**Small molecules in raw red beet root (Beta vulgaris, Detroit Red) by negative-mode LC-MS**

Beets of the Detroit Red variety, a garden beetroot sold at grocery stores, were chopped, freeze-dried, powdered and analysed by reversed-phase LC-MS in negative ion mode. Beet belongs to the same family as spinach and likewise accumulates oxalate.

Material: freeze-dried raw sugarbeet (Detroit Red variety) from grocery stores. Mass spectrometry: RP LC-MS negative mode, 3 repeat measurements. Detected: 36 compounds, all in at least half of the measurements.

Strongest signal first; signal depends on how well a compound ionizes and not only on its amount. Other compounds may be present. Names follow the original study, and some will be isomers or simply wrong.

rank	name	seen_in
1	Citric acid	3/3
2	Pyroglutamic acid	3/3
3	Oxalic acid	3/3
4	Raffinose	3/3
5	Aconitic acid	3/3
6	Histidine	3/3
7	Pantothenic acid	3/3
8	Digalactosylglycerol (tentative)	3/3
9	3-Hydroxydecanoic acid	3/3
10	N6-Acetyllysine	3/3
11	Phosphoethanolamine	3/3
12	2-Aminoadipic acid	3/3
13	N-Acetylmethionine	3/3
14	Kynurenic acid	3/3
15	FA 7:0	3/3
16	2-Methylcitric acid or Homocitric acid	3/3
17	Glycerol	3/3
18	cis-Urocanic acid	3/3
19	FA 6:0	2/3
20	3-Hydroxyoctanoic acid	3/3
21	Butyric acid or Isobutyric acid	2/3
22	Salicylate glucoside	3/3
23	Ferulic acid	3/3
24	2-Hydroxynervonic acid (tentative)	3/3
25	LPA 18:2 (tentative)	3/3
26	FA 22:1	3/3
27	3-Hydroxyhexanoic acid	3/3
28	N-Acetylisoleucine	3/3
29	Thymine	3/3
30	6-Oxopiperidine-2-carboxylic acid	3/3
31	LPA 18:1	2/3
32	Xanthosine	3/3
33	4-Hydroxybenzoic acid	3/3
34	Pantoic acid	3/3
35	N6-Carbamoylthreonyladenosine	3/3
36	FMN	3/3

Citric, pyroglutamic and oxalic acids give the strongest signals, and raffinose is also prominent, as expected for a sucrose-storing root. The red betalain pigments of beetroot do not appear among the annotated compounds, which likely reflects the compound library rather than their absence.